# Protein content of mock-infected Madin-Darby bovine kidney (MDBK) cells [1-314 of 3149]

MDBK is a bovine kidney epithelial cell line widely used to grow herpesviruses of cattle and goats. These cells were mock-infected in parallel with a caprine herpesvirus 1 infection and harvested after 24 hours as an uninfected reference. Whole-cell protein was extracted and measured by isobaric-tag (iTRAQ) mass spectrometry.

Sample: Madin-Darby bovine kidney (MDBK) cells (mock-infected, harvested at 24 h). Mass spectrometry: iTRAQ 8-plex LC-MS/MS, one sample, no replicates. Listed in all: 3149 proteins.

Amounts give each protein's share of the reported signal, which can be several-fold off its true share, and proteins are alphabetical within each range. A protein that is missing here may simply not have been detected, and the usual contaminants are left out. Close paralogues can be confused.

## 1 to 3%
- MYH9 – Myosin heavy chain 9
- PLEC – Plectin

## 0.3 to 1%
- ACTB – Actin, cytoplasmic 1
- ACTN4 – Alpha-actinin-4
- AHNAK – AHNAK nucleoprotein
- ANXA2 – Annexin A2
- DYNC1H1 – Cytoplasmic dynein 1 heavy chain 1
- EEF2 – Elongation factor 2
- EZR – Ezrin
- FASN – Fatty acid synthase
- FLNA – Filamin A
- FLNB – Filamin B
- FLNC – Filamin C
- HSP90AB1 – Heat shock protein HSP 90-beta
- HSPA8 – Heat shock cognate 71 kDa protein
- KRT18 – KRT18 protein
- KRT8 – Keratin, type II cytoskeletal 8
- LMNA – Lamin A/C
- NCL – Uncharacterized protein
- NES – Nestin
- NUMA1 – Nuclear mitotic apparatus protein 1
- PKM2 – Pyruvate kinase
- TLN1 – Talin 1
- UBA52 – Ubiquitin-ribosomal protein eL40 fusion protein
- VIM – Vimentin

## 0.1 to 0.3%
- AARS – AARS protein
- ACO2 – Aconitate hydratase, mitochondrial
- ACTN1 – Alpha-actinin-1
- AHCY – Adenosylhomocysteinase
- AKAP12 – A-kinase anchoring protein 12
- ALDOA – Fructose-bisphosphate aldolase
- ANXA1 – Annexin
- ANXA3 – Annexin
- ATP1A1 – Sodium/potassium-transporting ATPase subunit alpha
- ATP5F1A – ATP synthase subunit alpha
- ATP5F1B – ATP synthase F(1) complex catalytic subunit beta, mitochondrial
- CALR – CALR protein
- CCT2 – T-complex protein 1 subunit beta
- CCT3 – T-complex protein 1 subunit gamma
- CCT4 – T-complex protein 1 subunit delta
- CCT5 – Chaperonin containing TCP1 subunit 5
- CCT6A – T-complex protein 1 subunit zeta
- CCT7 – T-complex protein 1 subunit eta
- CCT8 – T-complex protein 1 subunit theta
- CKAP4 – Cytoskeleton associated protein 4
- CLTC – Clathrin heavy chain 1
- COPA – Coatomer subunit alpha
- CRYAB – Alpha-crystallin B chain
- CSDE1 – CSDE1 protein
- CSE1L – Exportin-2
- CTTN – Cortactin
- DARS – Aspartate--tRNA ligase, cytoplasmic
- DCK – Histone H4
- DDX1 – DEAD (Asp-Glu-Ala-Asp) box polypeptide 1
- DDX21 – DDX21 protein
- DDX5 – DDX5 protein
- DHX9 – ATP-dependent RNA helicase A
- DSP – Desmoplakin
- EEF1A1 – Elongation factor 1-alpha 1
- EEF1G – Elongation factor 1-gamma
- EIF3A – Eukaryotic translation initiation factor 3 subunit A
- EIF3C – Eukaryotic translation initiation factor 3 subunit C
- EIF4A1 – Eukaryotic initiation factor 4A-I
- EIF4G1 – Eukaryotic translation initiation factor 4 gamma 1
- EIF5A – Eukaryotic translation initiation factor 5A-1
- ENO1 – Alpha-enolase
- EPRS – Glutamyl-prolyl-tRNA synthetase
- FKBP4 – Peptidylprolyl isomerase
- FUBP1 – Far upstream element (FUSE) binding protein 1
- GAPDH – Glyceraldehyde-3-phosphate dehydrogenase
- GARS – GARS protein
- GCN1 – GCN1, eIF2 alpha kinase activator homolog
- GPI – Glucose-6-phosphate isomerase
- H1-3 – Histone H1.3
- H2AFX – Histone H2A
- HDGF – Hepatoma-derived growth factor
- HDLBP – High density lipoprotein binding protein
- HIST2H2BE – Histone H2B
- HIST2H3D – Histone H3
- HK1 – Hexokinase-1
- HNRNPA2B1 – Heterogeneous nuclear ribonucleoproteins A2/B1
- HNRNPK – Heterogeneous nuclear ribonucleoprotein K
- HNRNPM – Uncharacterized protein
- HNRNPU – Heterogeneous nuclear ribonucleoprotein U (Scaffold attachment factor A)
- HSP90AA1 – Heat shock protein HSP 90-alpha
- HSP90B1 – Endoplasmin
- HSPA4 – Heat shock protein family A (Hsp70) member 4
- HSPA5 – Endoplasmic reticulum chaperone BiP
- HSPA9 – Stress-70 protein, mitochondrial
- HSPB1 – Heat shock protein beta-1
- HSPD1 – 60 kDa heat shock protein, mitochondrial
- HSPE1 – 10 kDa heat shock protein, mitochondrial
- HSPH1 – Heat shock protein 105 kDa
- HYOU1 – Hypoxia up-regulated protein 1 precursor
- IDH3A – Isocitrate dehydrogenase
- ILF3 – Interleukin enhancer binding factor 3
- IMMT – MICOS complex subunit MIC60
- IQGAP1 – IQ motif containing GTPase activating protein 1
- ITGA6 – Integrin subunit alpha 6
- KIF5B – Kinesin-like protein
- KPNA2 – Importin subunit alpha
- KPNB1 – Karyopherin subunit beta 1
- KRT7 – Keratin, type II cytoskeletal 7
- LAD1 – Ladinin-1
- LDHA – L-lactate dehydrogenase A chain
- LMNB1 – LMNB1 protein
- LMO7 – LIM domain 7
- LOC100141266 – Tubulin alpha chain
- LOC101903301 – Ribosomal protein L15
- LRPPRC – Leucine rich pentatricopeptide repeat containing
- MAP4 – Microtubule-associated protein
- MATR3 – MATR3 protein
- MCM3 – DNA helicase
- MCM5 – DNA helicase
- MDH1 – Malate dehydrogenase, cytoplasmic
- MDH2 – Malate dehydrogenase, mitochondrial
- MSN – Moesin
- MTHFD1 – MTHFD1 protein
- MYBBP1A – MYB binding protein 1a
- MYH10 – Myosin-10
- MYL6 – Myosin light polypeptide 6
- MYO1D – Unconventional myosin-Id
- MYOF – Myoferlin
- NME2 – Nucleoside diphosphate kinase B
- NONO – Non-POU domain containing octamer binding
- NPM – Nucleophosmin
- NUDC – Nuclear migration protein nudC
- P4HB – Protein disulfide-isomerase
- PA2G4 – Proliferation-associated 2G4, 38kDa
- PABPC1 – Polyadenylate-binding protein 1
- PARK7 – Parkinson disease protein 7 homolog
- PDCD6IP – Programmed cell death 6 interacting protein
- PDIA3 – Protein disulfide-isomerase
- PDIA4 – Protein disulfide-isomerase A4
- PFN1 – Profilin-1
- PGAM1 – Phosphoglycerate mutase 1
- PGD – 6-phosphogluconate dehydrogenase, decarboxylating
- PGK1 – Phosphoglycerate kinase 1
- PHB2 – Prohibitin-2
- PHGDH – D-3-phosphoglycerate dehydrogenase
- PPIA – Peptidyl-prolyl cis-trans isomerase A
- PPIB – Peptidyl-prolyl cis-trans isomerase B
- PPL – Periplakin
- PRDX1 – Peroxiredoxin-1
- PRPF8 – PRPF8 protein
- PYGL – Glycogen phosphorylase, liver form
- Q7M2Y2 – Tumor-specific transplantation antigen P198 homolog p23
- RACK1 – Small ribosomal subunit protein RACK1
- RAN – GTP-binding nuclear protein Ran
- RANBP2 – E3 SUMO-protein ligase RanBP2
- RBMX – RNA-binding motif protein, X chromosome
- RPL10 – Large ribosomal subunit protein uL16
- RPL19 – Large ribosomal subunit protein eL19
- RPL26 – Large ribosomal subunit protein uL24
- RPL3 – Large ribosomal subunit protein uL3
- RPL7A – Large ribosomal subunit protein eL8
- RPL8 – Large ribosomal subunit protein uL2
- RPLP2 – Large ribosomal subunit protein P2
- RPN1 – Dolichyl-diphosphooligosaccharide--protein glycosyltransferase subunit 1
- RPS19 – Small ribosomal subunit protein eS19
- RPS3 – Small ribosomal subunit protein uS3
- RPS3A – Small ribosomal subunit protein eS1
- RPS4Y1 – 40S ribosomal protein S4
- RPS7 – Small ribosomal subunit protein eS7
- RPS9 – Small ribosomal subunit protein uS4
- RRBP1 – Ribosome binding protein 1
- SCIN – Scinderin
- SERBP1 – SERPINE1 mRNA binding protein 1
- SFPQ – Splicing factor proline and glutamine rich
- SHMT2 – Serine hydroxymethyltransferase, mitochondrial
- SLC25A6 – ADP/ATP translocase 3
- SND1 – Staphylococcal nuclease domain-containing protein 1
- SPTAN1 – Spectrin alpha, non-erythrocytic 1
- SPTBN1 – Spectrin beta chain
- ST13 – Heat shock 70kD protein binding protein
- STIP1 – Stress-induced-phosphoprotein 1
- STMN1 – Stathmin
- SUCLG2 – Succinate--CoA ligase [GDP-forming] subunit beta, mitochondrial
- TAGLN2 – Transgelin-2
- TALDO1 – Transaldolase
- TCOF1 – Treacle ribosome biogenesis factor 1
- TCP1 – T-complex protein 1 subunit alpha
- TKT – TKT protein
- TPI1 – Triosephosphate isomerase
- TPM1 – Tropomyosin alpha-1 chain
- TPM4 – LOC535277 protein
- TPR – Translocated promoter region, nuclear basket protein
- TRIM28 – Tripartite motif containing 28
- TUBB4B – Tubulin beta-4B chain
- TUFM – Elongation factor Tu, mitochondrial
- UBA1 – Ubiquitin-like modifier-activating enzyme 1
- VCL – Vinculin
- VCP – Transitional endoplasmic reticulum ATPase
- WDR1 – WD repeat-containing protein 1
- YWHAZ – 14-3-3 protein zeta/delta
- ZYX – Zyxin

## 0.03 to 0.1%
- ACAT2 – Acetyl-CoA acetyltransferase 2
- ACLY – ATP-citrate synthase
- ACTR2 – Actin-related protein 2
- AK2 – Adenylate kinase 2, mitochondrial
- AKR1A1 – Aldo-keto reductase family 1 member A1
- AKR1B1 – Aldo-keto reductase family 1 member B1
- ALDH1A1 – Aldehyde dehydrogenase 1A1
- ANLN – Anillin actin binding protein
- ANXA4 – Annexin A4
- ANXA5 – Annexin
- ANXA6 – Annexin A6
- ANXA8 – Annexin A8
- ARF1 – ADP-ribosylation factor 1
- ARPC2 – Actin-related protein 2/3 complex subunit 2
- ASNS – Asparagine synthetase [glutamine-hydrolyzing]
- ASS1 – Argininosuccinate synthase
- ATAD3 – ATPase family AAA domain-containing protein 3
- ATIC – Bifunctional purine biosynthesis protein ATIC
- BZW1 – Basic leucine zipper and W2 domains 1
- BZW2 – BZW2 protein
- CAD – CAD protein
- CALM2 – Calmodulin
- CAND1 – Cullin-associated NEDD8-dissociated protein 1
- CAP1 – Adenylyl cyclase-associated protein 1
- CAPZB – F-actin-capping protein subunit beta
- CD2AP – CD2 associated protein
- CFDP2 – Craniofacial development protein 2
- COPB2 – Coatomer subunit beta'
- CTNNA1 – Catenin alpha-1
- CTNND1 – Catenin delta 1
- DDX39B – Spliceosome RNA helicase DDX39B
- DDX3X – DEAD-box helicase 3, X-linked
- DHX15 – DEAH-box helicase 15
- DLST – Dihydrolipoyllysine-residue succinyltransferase component of 2-oxoglutarate dehydrogenase complex, mitochondrial
- eef1d – Eukaryotic translation elongation factor 1 delta transcript variant 2
- EIF4B – Eukaryotic translation initiation factor 4B
- EIF4G2 – Eukaryotic translation initiation factor 4 gamma 2
- ERC1 – ELKS/RAB6-interacting/CAST family member 1
- F1MKZ5 – 40S ribosomal protein S6
- FAM129A – Family with sequence similarity 129 member A
- G3N1F5 – Large ribosomal subunit protein uL18
- G6PD – Glucose-6-phosphate 1-dehydrogenase
- GANAB – Glucosidase II alpha subunit
- GDI2 – Rab GDP dissociation inhibitor beta
- GMPS – GMPS protein
- GSPT1 – G1 to S phase transition 1
- HNRNPA1 – Heterogeneous nuclear ribonucleoprotein A1
- HSPC321 – HSPC321 protein
- IARS – IARS protein
- IDH1 – Isocitrate dehydrogenase
- IDH2 – Isocitrate dehydrogenase [NADP], mitochondrial
- IMPDH2 – Inosine-5'-monophosphate dehydrogenase 2
- KHSRP – KH-type splicing regulatory protein
- LDHB – L-lactate dehydrogenase B chain
- LGALS3 – Galectin
- LMNB2 – Lamin B2
- MARS – Methionine--tRNA ligase, cytoplasmic
- MCM6 – DNA helicase
- MCM7 – DNA replication licensing factor MCM7
- MTA2 – Metastasis associated 1 family member 2
- MYL9 – Myosin regulatory light polypeptide 9
- MYO1B – MYO1B protein
- NASP – Nuclear autoantigenic sperm protein
- NUP93 – Nuclear pore complex protein Nup93
- O62828 – FGF-2 binding protein
- PARP1 – Poly [ADP-ribose] polymerase
- PCBP1 – Poly(rC)-binding protein 1
- PHB1 – Prohibitin 1
- PLS3 – Plastin-3
- PPID – Peptidyl-prolyl cis-trans isomerase D
- PRPF19 – Pre-mRNA-processing factor 19
- PSMA1 – Proteasome subunit alpha type-1
- PSMA7 – Proteasome subunit alpha type-7
- PSMC2 – 26S proteasome regulatory subunit 7
- PSMD1 – PSMD1 protein
- PSMD2 – 26S proteasome non-ATPase regulatory subunit 2
- PTBP1 – Polypyrimidine tract-binding protein 1
- RANGAP1 – Ran GTPase activating protein 1
- RARS1 – Arginine--tRNA ligase, cytoplasmic
- RNH1 – Ribonuclease/angiogenin inhibitor 1
- RPL12 – Large ribosomal subunit protein uL11
- RPL13 – 60S ribosomal protein L13
- RPL23 – Large ribosomal subunit protein uL14
- RPL23AY – Ribosomal protein L23a Y-linked protein
- RPL28 – Large ribosomal subunit protein eL28
- RPL35 – Large ribosomal subunit protein uL29
- RPL4 – Large ribosomal subunit protein uL4
- RPL6 – Large ribosomal subunit protein eL6
- RPL7 – Large ribosomal subunit protein uL30
- RPS10 – Small ribosomal subunit protein eS10
- RPS18 – Small ribosomal subunit protein uS13
- RPS2 – Small ribosomal subunit protein uS5
- RPS23 – Small ribosomal subunit protein uS12
- RRM1 – Ribonucleoside-diphosphate reductase
- RUVBL1 – RuvB-like helicase
- S100A11 – Protein S100
- S100A4 – Protein S100-A4
- SAFB – Scaffold attachment factor B1
- SERPINH1 – Serpin H1
- SF3B1 – Splicing factor 3b subunit 1
- SF3B2 – SF3B2 protein
- SLC25A3 – Solute carrier family 25 member 3
- SMC2 – Structural maintenance of chromosomes protein
- SMC4 – Structural maintenance of chromosomes protein
- SNRNP200 – Small nuclear ribonucleoprotein U5 subunit 200
- SRRM2 – Serine/arginine repetitive matrix 2
- SRRT – Serrate RNA effector molecule homolog
- SRSF6 – Serine/arginine-rich-splicing factor 6
- TARS1 – Threonine--tRNA ligase 1, cytoplasmic
- THRAP3 – Thyroid hormone receptor associated protein 3
- TUBA4A – Tubulin alpha-4A chain
- UGDH – UDP-glucose 6-dehydrogenase
- UQCRC2 – Cytochrome b-c1 complex subunit 2, mitochondrial
- USP5 – Ubiquitinyl hydrolase 1
- VASP – Vasodilator-stimulated phosphoprotein
- VDAC2 – Non-selective voltage-gated ion channel VDAC2
- YARS – Tyrosine--tRNA ligase
- YWHAE – 14-3-3 protein epsilon

Large cytoskeletal and adhesion proteins lead the list: plectin, non-muscle myosin 9, AHNAK, vimentin, filamins and talin. Keratins 8 and 18 sit near the top, matching the epithelial origin of the line, alongside abundant chaperones (HSC70, HSP90) and glycolytic enzymes such as pyruvate kinase and GAPDH. Very large proteins produce more peptides, which may push them higher in this ranking than their molar abundance alone would.